## Polar metabolites in wild-type mouse liver measured by CE-MS in positive ion mode

Livers from 6-week-old wild-type C57BL/6N mice were perfused with saline, removed and frozen. Small water-soluble metabolites were extracted and measured by capillary electrophoresis–mass spectrometry in positive ion mode. These animals are the controls for mice lacking PNPLA8, a phospholipase that, together with the lysophospholipase PNPLA7, breaks membrane phosphatidylcholine down to glycerophosphocholine. Choline released this way can be oxidized to betaine, which donates methyl groups to regenerate methionine and S-adenosylmethionine.

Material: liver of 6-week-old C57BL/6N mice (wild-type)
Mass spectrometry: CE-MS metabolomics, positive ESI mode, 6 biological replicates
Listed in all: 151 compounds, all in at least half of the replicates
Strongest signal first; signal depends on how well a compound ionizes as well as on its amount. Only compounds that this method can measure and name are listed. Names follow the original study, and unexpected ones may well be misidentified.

Glutathione
Alanine
Glutamine
Glycerol
Glutamic acid
Taurine
Urea
Glycine
Leucine
Aspartic acid
Glycerophosphocholine
Lysine
Glutathione disulfide
Histidine
Nicotinamide
Valine
Isoleucine
Proline
Ornithine
Carnitine
O-Acetylcarnitine
Choline
Creatine
Serine
Threonine
Phosphorylcholine
Phenylalanine
beta-Alanine
Inosine
Betaine
Gluconolactone
Adenosine
2-Aminoisobutyric acid
Asparagine
Ophthalmic acid
Tyrosine
Dimethylglycine
Ergothioneine
Hypotaurine
Trimethylamine N-oxide
Sarcosine
S-Adenosylmethionine
Methionine
Cystathionine
CAR 4:0
Citrulline
Hydroxyproline
Tryptophan
3-Aminoisobutyric acid
GABA
Hypoxanthine
Stachydrine
Uridine
gamma-Butyrobetaine
4-Guanidinobutyric acid
5-Aminovaleric acid
Trigonelline
2-Aminoadipic acid
Guanosine
Trimethylamine
S-Methylmethionine
N6-Methyllysine
N-Acetyllysine
gamma-Glutamylcysteine
Spermidine
S-Adenosylhomocysteine
Guanidoacetic acid
Betaine aldehyde
Adenine
Isoglutamic acid
S-Methylglutathione
Taurocyamine
Ethanolamine
Ala-Ala
Glucosamine
Guanidinosuccinic acid
Homoserine
N-Acetylhistidine
Gly-Leu
1-Aminocyclopropane-1-carboxylic acid
Pyridoxamine 5'-phosphate
3-Methylhistidine
Argininosuccinic acid
3-Aminobutyric acid
Cytidine
Gly-Gly
trans-Glutaconic acid; detected in 5 of 6
CAR 5:0
Pipecolic acid
Thiazolidine-4-carboxylic acid
beta-Alanyl-lysine
1-Methylnicotinamide
Creatinine
S-Lactoylglutathione
threo-beta-Methylaspartic acid
5'-Methylthioadenosine
1-Methyl-4-imidazoleacetic acid
Thiamine phosphate
N-Acetylornithine
1-Pyrroline-5-carboxylic acid
N-Acetylgalactosamine or N-Acetylmannosamine
Saccharopine
Uracil
Putrescine
Cysteine
Tetrahydrobiopterin
Methionine sulfoxide
CAR 3:0;DC
Diethanolamine
N5-Ethylglutamine
Arginine
N6-Acetyllysine; detected in 4 of 6
N8-Acetylspermidine
NMN
Spermine
2-Methylserine
2,4-Diaminobutyric acid
N-Acetylserine; detected in 4 of 6
Serotonin
Imidazolelactic acid
ADMA
N1-Methyl-4-pyridone-5-carboxamide; detected in 5 of 6
Imidazolepropionic acid; detected in 4 of 6
Thiamine
Anserine
Dihydrobiopterin
Riboflavin; detected in 5 of 6
Cysteine-glutathione disulfide
cis-4-Hydroxyproline
gamma-Glutamyl-2-aminobutyric acid; detected in 4 of 6
SDMA
N-Acetylglucosylamine
Pyridoxal
Homocitrulline
Guanine
Carboxymethyllysine
1-Methyladenosine
Homoarginine
2,3-Diaminopropionic acid; detected in 5 of 6
Deoxycytidine; detected in 4 of 6
Kynurenine; detected in 5 of 6
Urocanic acid; detected in 3 of 6
Ser-Glu; detected in 5 of 6
N-Methylarginine
1-Methylhistamine; detected in 5 of 6
CAR 8:0; detected in 5 of 6
Tyr-Arg
Glu-Glu
Carnosine; detected in 4 of 6
Cytosine; detected in 3 of 6
Arg-Glu; detected in 4 of 6

Glutathione leads the list, followed by alanine and glutamine, with glycerol and glutamate next, which fits the liver's roles in antioxidant defence, gluconeogenesis and nitrogen handling; urea and ornithine from the urea cycle are also prominent. Choline metabolism is well represented, with glycerophosphocholine, choline, phosphorylcholine, betaine aldehyde, betaine, dimethylglycine and sarcosine all detected alongside methionine, S-adenosylmethionine and S-adenosylhomocysteine. Plant-derived compounds such as stachydrine and trigonelline most likely come from the chow.